Drosophila melanogaster CG32486, Zinc finger TRAF-type-containing protein 1 homolog

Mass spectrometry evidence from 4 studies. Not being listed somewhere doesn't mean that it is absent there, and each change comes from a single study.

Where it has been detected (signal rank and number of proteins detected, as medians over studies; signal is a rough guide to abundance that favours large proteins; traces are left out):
- S2R+ cells: no. 1400 of 4200 (1 study)
- head: no. 3400 of 5800 (2 studies, 3200 to 3600)

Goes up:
- dissected guts of adult female Drosophila melanogaster | P. entomophila infection (16 h) vs uninfected | 1.9× (n=5)